Mus musculus Pdzk1ip1 (PDZK1-interacting protein 1) [Q9CQH0]

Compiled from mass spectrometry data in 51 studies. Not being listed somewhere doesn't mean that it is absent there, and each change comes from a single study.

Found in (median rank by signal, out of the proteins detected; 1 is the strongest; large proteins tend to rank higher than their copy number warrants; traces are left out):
* kidney tubules: rank 310 of 6100 (2 studies, 280 to 340)
* kidney cortex: rank 260 of 1700 (2 studies, 150 to 370)
* kidney: rank 750 of 5500 (20 studies, middle half 500 to 1100)
* urine: rank 400 of 640 (3 studies, 220 to 1200)
* abscess interface (Mus musculus with Staphylococcus aureus): rank 810 of 2200 (1 study)
* renal proximal tubule cells: rank 820 of 2000 (1 study)
* kidney abscess (Mus musculus with Staphylococcus aureus): rank 940 of 2100 (1 study)
* paw skin: rank 1800 of 6900 (2 studies, 1600 to 2100)
* glomerulus: rank 1500 of 4100 (4 studies, 870 to 2100)
* glomeruli: rank 3600 of 9700 (1 study)
* intestinal epithelial cells: rank 3400 of 7300 (1 study)
* kidney glomerulus: rank 3700 of 8800 (1 study)
* colon: rank 3000 of 4800 (1 study)
* femur: rank 4400 of 6200 (1 study)
* liver: rank 4600 of 6600 (1 study)
* spleen: rank 5100 of 8300 (2 studies, 5100 to 5200)
* testis: rank 5200 of 8400 (1 study)
* large intestine: rank 5000 of 7300 (1 study)

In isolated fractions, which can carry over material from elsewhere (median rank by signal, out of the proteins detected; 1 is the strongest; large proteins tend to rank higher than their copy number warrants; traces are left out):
* kidney, integral membranes: rank 490 of 1700 (1 study)
* kidney, nuclear extract: rank 1300 of 7200 (1 study)

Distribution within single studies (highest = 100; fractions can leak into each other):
* kidney 100, liver 12, brain 10
* kidney 100, liver 11, brain 10
* kidney 100, large intestine 2
* paw skin 100

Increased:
* primary CD4+ T cells from mice transduced with an empty vector | CD3/CD28 activation for 24 h vs non-stimulated, empty vector | quantified only in Control 24 h (n=4)
* kidney of C57BL/6J mice | 4 weeks vs 1 week of age | 2.4x (n=10)
* kidney of male mice | methionine-deprived diet vs control diet, both after ischemia-reperfusion injury | 1.5x (n=3)
* cytoplasmic fraction of livers from 3-month-old C57BL/6 mice | hepatocyte-specific Atg7 knockout vs control | 24x
* cytoplasmic fraction of livers from 3-month-old C57BL/6 mice | hepatocyte Atg7 knockout with p62 S351A vs control | 30x
* pancreatic islets of female mice | beta-cell Vps41 knockout vs floxed control | 2.2x (n=3)
* sorted male germ cells from mouse testis | round spermatids vs late diplotene spermatocytes | quantified only in Round spermatids (n=3)
* back skin of adult mice | imiquimod with vehicle gel vs vehicle gel only | 4x (n=6)

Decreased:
* kidney of adult mice | unilateral ureteral obstruction vs sham operation | 7.7x (n=5)
* kidney of male mice | ischemia-reperfusion injury vs sham, both on control diet | 2.5x (n=3)
* kidney of male mice | ischemia-reperfusion injury vs sham, both on methionine-deprived diet | 1.8x (n=3)
* mouse MIN6 pancreatic beta-cells | Tmed6 knockdown vs control | 1.9x (n=4)
* primary hepatocytes isolated from liver of adult male C57BL/6NTac mice and 2D-cultured vs liver of adult male C57BL/6NTac mice | 24 h 2D culture of primary hepatocytes vs whole liver | quantified only in Liver (n=8)
* tears of adult female mice | corneal abrasion (18 h) vs basal, in Pax6+/+ mice | 2.7x (n=5)

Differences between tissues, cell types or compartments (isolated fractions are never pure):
* Mus musculus | kidney vs brain | 9.6x higher (n=2)
* Mus musculus | kidney vs brain | 10x higher (n=2)
* Mus musculus nuclear extract | kidney vs liver, ZT7 | quantified only in Kidney ZT7 (n=3)
* Mus musculus nuclear extract | kidney vs liver, ZT10 | quantified only in Kidney ZT10 (n=3)
* Mus musculus | abscess vs cortex, 4 days post infection | 11x lower (n=3)
* Mus musculus | abscess vs cortex, 10 days post infection | 20x lower (n=2)